== Vsig8 (V-set and immunoglobulin domain-containing protein 8), Mus musculus [Q6P3A4] ==

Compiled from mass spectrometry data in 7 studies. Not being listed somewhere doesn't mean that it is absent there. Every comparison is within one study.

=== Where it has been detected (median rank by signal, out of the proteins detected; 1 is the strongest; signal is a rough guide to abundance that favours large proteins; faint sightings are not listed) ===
  skin; #1200 of 5400 (2 studies, 810 to 1600)
  forepaw; #740 of 1800 (1 study)
  saliva; #1700 of 2700 (1 study)
  gonadal white adipocytes; #4100 of 7600 (1 study)
  brain; #5200 of 8300 (1 study)

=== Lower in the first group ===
  back skin of mice; old vs young: 1.6x (n=4)
  back skin of adult mice; imiquimod with vehicle gel vs vehicle gel only: 14x (n=6)